Title: Rps23 Small ribosomal subunit protein uS12 in Mus musculus (entries 1 to 257 of 515)

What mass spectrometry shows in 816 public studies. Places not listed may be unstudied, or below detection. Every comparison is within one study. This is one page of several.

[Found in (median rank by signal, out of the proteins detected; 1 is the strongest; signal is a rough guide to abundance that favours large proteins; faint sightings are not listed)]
IMG microglial cells | rank 46 of 7700 (2 studies, 32 to 61)
bone marrow inflammatory monocytes | rank 48 of 6700 (1 study)
Paneth cells (Mus musculus with Salmonella enterica) | rank 44 of 4600 (1 study)
Paneth cells | rank 49 of 4600 (1 study)
pluripotent stem cells | rank 67 of 7000 (1 study)
MEF cells | rank 64 of 5100 (1 study)
cancer-associated fibroblasts | rank 83 of 5500 (1 study)
tenocytes | rank 93 of 6200 (1 study)
Hepa 1-6 cells | rank 120 of 6100 (2 studies, 98 to 140)
hematopoietic progenitor cells | rank 120 of 6600 (1 study)
J774A.1 cells | rank 120 of 5900 (1 study)
BMA3.1A7 cells | rank 120 of 5500 (1 study)
neuroblastoma tumor | rank 150 of 8200 (2 studies, 100 to 190)
CGR8 cells | rank 140 of 6000 (1 study)
LSK hematopoietic stem and progenitor cells | rank 69 of 1500 (1 study)
small cell lung cancer cells | rank 140 of 5700 (1 study)
cardiac outflow tract | rank 150 of 6200 (1 study)
spinal cord macrophages | rank 180 of 8400 (1 study)
cultured microglia | rank 170 of 7000 (1 study)
pancreas | rank 110 of 2700 (5 studies, 59 to 260)
CD8+ T cells | rank 180 of 6500 (15 studies, middle half 130 to 410)
cortical neurons (Mus musculus with West Nile virus) | rank 160 of 4800 (1 study)
mast cells | rank 210 of 6600 (1 study)
immortalized bone marrow-derived macrophages | rank 170 of 4400 (5 studies, 120 to 1700)
leukemia stem cells | rank 210 of 6100 (2 studies, 190 to 230)
natural killer cells | rank 180 of 4600 (2 studies, 180 to 190)
posterior presomitic mesoderm | rank 240 of 7400 (1 study)
LM3 cells | rank 220 of 5800 (1 study)
GT1-7 cells | rank 180 of 3700 (1 study)
Pfa1 embryonic fibroblasts | rank 130 of 1900 (1 study)
anterior presomitic mesoderm | rank 270 of 7500 (1 study)
BV-2 cells | rank 240 of 6000 (5 studies, 130 to 730)
somites | rank 270 of 7500 (1 study)
dorsal root ganglion | rank 280 of 7900 (3 studies, 160 to 890)
T-cell blasts | rank 200 of 4100 (1 study)
MutuDC cells | rank 260 of 6400 (1 study)
primary myoblasts | rank 230 of 5000 (2 studies, 180 to 270)
Pfa1 cells | rank 210 of 4100 (1 study)
KP-1 cells | rank 200 of 3600 (1 study)
embryonic stem cells | rank 230 of 4900 (26 studies, middle half 140 to 420)
primary neurons | rank 320 of 9200 (1 study)
blood progenitor cells | rank 300 of 8300 (1 study)
C2C12 cells | rank 260 of 6100 (2 studies, 250 to 270)
head | rank 260 of 5800 (1 study)
EpH4 cells | rank 150 of 1800 (1 study)
CLU177 cells | rank 220 of 4100 (1 study)
activated T cells | rank 170 of 2300 (1 study)
cytotoxic T cells | rank 290 of 6600 (5 studies, 230 to 620)
bone marrow monocytes | rank 230 of 4100 (1 study)
preCFU-E bone marrow progenitors | rank 240 of 4400 (1 study)
embryonic fibroblasts | rank 260 of 4800 (26 studies, middle half 160 to 660)
intestinal crypts | rank 230 of 3800 (2 studies, 86 to 370)
bone marrow | rank 260 of 4400 (4 studies, 96 to 320)
Neuro-2a cells | rank 300 of 5200 (4 studies, 42 to 410)
hippocampal neurons | rank 350 of 7300 (2 studies, 290 to 410)
small intestine | rank 350 of 6900 (1 study)
RAW264.7 cells (Mus musculus with Streptococcus suis) | rank 220 of 2800 (1 study)
Hoxb8-derived macrophages | rank 300 of 5100 (2 studies, 230 to 380)
γδT17 cells | rank 330 of 6100 (1 study)
peritoneal macrophages | rank 350 of 6800 (1 study)
preMegE bone marrow progenitors | rank 280 of 4200 (1 study)
lens | rank 240 of 3100 (2 studies, 66 to 410)
marginal zone B cells | rank 300 of 4900 (1 study)
lung tumor-derived cells | rank 190 of 1800 (1 study)
splenic marginal zone B cells | rank 310 of 4900 (1 study)
intestinal epithelial cells | rank 370 of 7300 (1 study)
CD4+ T cells | rank 340 of 6100 (9 studies, middle half 140 to 460)
blastocyst | rank 290 of 4200 (5 studies, 100 to 760)
lineage-negative bone marrow cells | rank 280 of 4000 (1 study)
sublingual gland | rank 280 of 3900 (1 study)
embryo | rank 330 of 5400 (2 studies, 190 to 480)
kidney medullary cells | rank 300 of 4200 (1 study)
cortical neurons | rank 340 of 5200 (8 studies, middle half 300 to 710)
embryo head | rank 410 of 7400 (1 study)
gastruloids | rank 340 of 5000 (1 study)
cortical projection neurons | rank 180 of 1400 (1 study)
RAW264.7 cells | rank 350 of 5100 (4 studies, 150 to 480)
Hoxb8 progenitor cells | rank 340 of 4800 (1 study)
bEnd.3 cells | rank 360 of 5300 (2 studies, 320 to 390)
intestinal organoids | rank 340 of 4600 (3 studies, 320 to 680)
Ba/F3 cells | rank 360 of 4900 (3 studies, 210 to 890)
submandibular gland | rank 320 of 3900 (1 study)
fetal liver HSPCs | rank 320 of 3800 (1 study)
thymus | rank 460 of 7800 (3 studies, 170 to 490)
neural stem cells | rank 310 of 3600 (4 studies, 210 to 680)
cecal submucosal edema | rank 240 of 2100 (1 study)
pancreatic cancer cells | rank 440 of 7100 (1 study)
small intestine epithelium | rank 340 of 4200 (2 studies, 250 to 440)
stomach | rank 460 of 7700 (3 studies, 380 to 500)
T cells | rank 380 of 5100 (4 studies, 140 to 620)
mammary tumor cells | rank 280 of 2800 (2 studies, 170 to 390)
paw skin | rank 450 of 6900 (2 studies, 440 to 460)
CT26 cells | rank 250 of 2100 (1 study)
activated B cells | rank 480 of 7800 (2 studies, 180 to 780)
Y1 cells | rank 320 of 3400 (1 study)
large intestine | rank 470 of 7300 (1 study)
AML12 cells | rank 350 of 4100 (3 studies, 280 to 800)
immortalized macrophages | rank 330 of 3400 (2 studies, 77 to 570)
muscle stem cells | rank 430 of 5900 (2 studies, 210 to 650)
neural progenitor cells | rank 270 of 2400 (3 studies, 150 to 340)
jejunum | rank 420 of 5400 (3 studies, 170 to 960)
preosteoclasts | rank 430 of 5600 (1 study)
C2C12 myoblasts | rank 240 of 1700 (1 study)
calvarial osteoblasts | rank 410 of 4800 (1 study)
glomerulus | rank 420 of 5100 (4 studies, 380 to 520)
blood basophils | rank 360 of 3700 (1 study)
macrophages | rank 440 of 5500 (2 studies, 67 to 820)
forebrain excitatory neurons | rank 420 of 4700 (1 study)
muscle-tendon junction | rank 360 of 3400 (1 study)
reprogrammed hepatocytes | rank 390 of 3800 (1 study)
bone marrow-derived dendritic cells (Mus musculus with Murine coronavirus) | rank 320 of 2600 (1 study)
KPK cells | rank 380 of 3700 (1 study)
adipose tissue | rank 520 of 6500 (1 study)
hippocampal CA pyramidal cell layer | rank 400 of 3800 (1 study)
late 1-cell embryo | rank 480 of 5200 (2 studies, 310 to 640)
naive CD8+ T cells | rank 450 of 4700 (2 studies, 220 to 690)
ileum | rank 410 of 3600 (2 studies, 250 to 560)
glomeruli | rank 670 of 9700 (1 study)
hepatocytes | rank 480 of 4900 (4 studies, 160 to 660)
osteoclasts | rank 400 of 3400 (1 study)
embryonic cerebral cortex | rank 540 of 6200 (2 studies, 260 to 820)
spleen | rank 540 of 6100 (13 studies, middle half 250 to 680)
B cells | rank 540 of 6000 (3 studies, 220 to 1100)
NIH-3T3 cells | rank 450 of 4100 (10 studies, middle half 310 to 520)
thoracic aorta | rank 640 of 7900 (1 study)
back skin dermis | rank 310 of 1900 (1 study)
alveolar macrophages | rank 460 of 4000 (1 study)
skin fibroblasts | rank 530 of 5400 (1 study)
bone marrow-derived macrophages (Mus musculus with Mycobacterium avium) | rank 340 of 2100 (1 study)
olfactory bulb | rank 520 of 5200 (2 studies, 250 to 800)
ovary | rank 610 of 6900 (2 studies, 270 to 960)
intestinal juice | rank 140 of 360 (1 study)
gonadal adipose tissue | rank 590 of 6400 (1 study)
MH22a cells | rank 590 of 6300 (1 study)
tendon | rank 450 of 3600 (1 study)
prostate | rank 420 of 3100 (2 studies, 370 to 460)
ear dermis | rank 340 of 2000 (1 study)
colon (Mus musculus with Citrobacter rodentium) | rank 530 of 4700 (1 study)
skeletal muscle fibers | rank 250 of 1000 (2 studies, 160 to 350)
retinal progenitor cells | rank 560 of 4700 (1 study)
reticulocytes | rank 370 of 2000 (1 study)
AML cells | rank 630 of 5600 (1 study)
oocytes | rank 440 of 2800 (6 studies, 100 to 1000)
activated splenocytes | rank 600 of 5000 (1 study)
distal colon | rank 650 of 6000 (1 study)
cardiac endothelial cells | rank 390 of 2100 (1 study)
cecum | rank 560 of 4200 (1 study)
bone marrow-derived dendritic cells | rank 460 of 2900 (2 studies, 320 to 600)
C2C12 myotubes | rank 520 of 3700 (4 studies, 260 to 960)
bone marrow pro/pre-B cells | rank 560 of 4200 (1 study)
colon crypt stem cells | rank 340 of 1600 (1 study)
cerebellum | rank 640 of 5500 (9 studies, middle half 270 to 1100)
epididymal white adipose tissue | rank 600 of 4800 (5 studies, 340 to 1800)
ML-1 cells | rank 730 of 7000 (1 study)
fibroblasts | rank 720 of 6400 (2 studies, 600 to 830)
pre-B cells | rank 500 of 3000 (2 studies, 200 to 790)
colon epithelial cells | rank 620 of 4700 (5 studies, 300 to 1600)
microglia | rank 720 of 6100 (8 studies, middle half 220 to 1400)
mesangial cells | rank 540 of 3500 (1 study)
pancreatic islets | rank 700 of 5700 (6 studies, 290 to 980)
spermatogonia | rank 720 of 5900 (2 studies, 640 to 800)
nucleus pulposus | rank 610 of 4300 (1 study)
N9 microglia | rank 750 of 6300 (1 study)
calvaria | rank 640 of 4600 (1 study)
B16-F10 cells | rank 830 of 7400 (1 study)
glomerular endothelial cells | rank 610 of 4000 (1 study)
liver | rank 660 of 4600 (92 studies, middle half 470 to 980)
liver endothelial cells | rank 620 of 4100 (1 study)
NSC-34 cells | rank 790 of 6300 (1 study)
morula | rank 490 of 2400 (4 studies, 180 to 1600)
ileum (Mus musculus with Schistosoma mansoni) | rank 330 of 1100 (1 study)
iKras PDAC cells | rank 720 of 5100 (1 study)
embryonic heart ventricle | rank 230 of 500 (1 study)
proximal colon | rank 800 of 5900 (1 study)
heart left ventricle | rank 670 of 4200 (5 studies, 380 to 1900)
3T3-L1 adipocytes | rank 490 of 2200 (1 study)
lymph node fibroblastic reticular cells | rank 560 of 2800 (1 study)
kidney tubules | rank 830 of 6100 (2 studies, 690 to 960)
lung tumor | rank 760 of 5000 (2 studies, 220 to 1300)
colon absorptive progenitor cells | rank 440 of 1600 (1 study)
hematopoietic stem cells | rank 420 of 1500 (3 studies, 170 to 760)
back skin | rank 650 of 3600 (1 study)
colonic mucus | rank 420 of 1500 (1 study)
MII oocytes | rank 790 of 5200 (3 studies, 350 to 940)
gonadal white adipocytes | rank 960 of 7600 (1 study)
spermatocytes | rank 930 of 7000 (1 study)
RIL-175 cells | rank 490 of 1900 (1 study)
cornea | rank 330 of 880 (1 study)
Purkinje cells | rank 580 of 2600 (1 study)
subcutaneous white adipose tissue | rank 880 of 6100 (3 studies, 640 to 1800)
frontal cortex | rank 830 of 5400 (2 studies, 260 to 1400)
skin | rank 580 of 2600 (4 studies, 230 to 1100)
blood myeloid cells | rank 880 of 6000 (1 study)
cortical thymic epithelial cells | rank 620 of 2900 (1 study)
bone marrow-derived macrophages | rank 680 of 3600 (13 studies, middle half 390 to 1000)
4-cell embryo | rank 690 of 3600 (2 studies, 480 to 890)
pericytes | rank 820 of 5000 (1 study)
8-cell embryo | rank 560 of 2400 (3 studies, 230 to 900)
liver-recruited macrophages | rank 780 of 4600 (1 study)
aortic root | rank 570 of 2400 (1 study)
gastrocnemius muscle | rank 650 of 3100 (6 studies, 580 to 1000)
spleen B cells | rank 910 of 5900 (2 studies, 400 to 1400)
late 2-cell embryo | rank 850 of 5200 (2 studies, 520 to 1200)
peritoneal exudate cells | rank 810 of 4700 (1 study)
brown adipose tissue | rank 780 of 4300 (11 studies, middle half 580 to 1200)
colon | rank 680 of 3300 (12 studies, middle half 610 to 850)
pancreatic cancer organoids | rank 850 of 5100 (1 study)
lung adenocarcinoma cells | rank 880 of 5500 (1 study)
dentate gyrus granule cell layer | rank 740 of 3700 (1 study)
mIMCD-3 cells | rank 870 of 5100 (2 studies, 340 to 1400)
intestine | rank 960 of 6000 (4 studies, 580 to 1400)
LLC cells | rank 910 of 5500 (1 study)
right ventricle | rank 870 of 4900 (3 studies, 680 to 950)
cornea (Mus musculus with Homo sapiens) | rank 360 of 830 (1 study)
Renca cells | rank 380 of 920 (1 study)
tail tendon | rank 610 of 2300 (1 study)
MPC3 cells | rank 640 of 2500 (1 study)
Th2 cells | rank 1100 of 7200 (2 studies, 420 to 1700)
lung | rank 900 of 5000 (22 studies, middle half 580 to 1400)
left atrium | rank 930 of 5300 (2 studies, 740 to 1100)
left ventricle | rank 890 of 4800 (5 studies, 680 to 1400)
quadriceps muscle | rank 720 of 3100 (3 studies, 270 to 1300)
Hoxb8-FL cells | rank 660 of 2600 (1 study)
skeletal muscle | rank 750 of 3200 (16 studies, middle half 540 to 950)
splenic red pulp macrophages | rank 1100 of 6400 (1 study)
podocytes | rank 970 of 5500 (2 studies, 620 to 1300)
right atrium | rank 980 of 5500 (2 studies, 750 to 1200)
brainstem | rank 950 of 5000 (2 studies, 430 to 1500)
soleus muscle | rank 940 of 4800 (5 studies, 680 to 1700)
oocytes and preimplantation embryos | rank 700 of 2600 (1 study)
MIN6 cells | rank 1000 of 5600 (2 studies, 400 to 1600)
peritoneal mast cells | rank 930 of 4700 (1 study)
retina | rank 930 of 4600 (10 studies, middle half 600 to 1200)
colon epithelium (Mus musculus with Citrobacter rodentium) | rank 1100 of 6300 (1 study)
cortical astrocytes | rank 860 of 3900 (2 studies, 500 to 1200)
Hoxb8-derived neutrophils | rank 870 of 3900 (1 study)
heart | rank 890 of 4100 (27 studies, middle half 750 to 1300)
colon secretory progenitor cells | rank 470 of 1100 (1 study)
motor cortex | rank 630 of 2100 (1 study)
kidney | rank 1000 of 5100 (27 studies, middle half 710 to 1400)
B16 cells | rank 1000 of 5600 (1 study)
blood plasma | rank 700 of 2400 (1 study)
hippocampal graft (Homo sapiens with Mus musculus) | rank 1200 of 7600 (1 study)
bone marrow stromal cells | rank 410 of 800 (1 study)
tibialis anterior muscle | rank 640 of 2000 (3 studies, 390 to 1100)
hippocampal slice culture | rank 610 of 1800 (1 study)
circle of Willis | rank 940 of 4000 (1 study)
Th17 cells | rank 1000 of 4600 (2 studies, 560 to 1500)
gastric epithelial cells | rank 990 of 4400 (1 study)
forepaw | rank 890 of 3500 (1 study)
colon enterocytes | rank 580 of 1500 (1 study)
granulosa cells | rank 860 of 3200 (1 study)
astrocytes | rank 1300 of 6800 (2 studies, 590 to 1900)
pelvis | rank 1200 of 6100 (1 study)
splenic CD4+ T cells | rank 630 of 1700 (1 study)
testis | rank 1200 of 5500 (8 studies, middle half 570 to 1600)
muscle | rank 930 of 3500 (3 studies, 570 to 1000)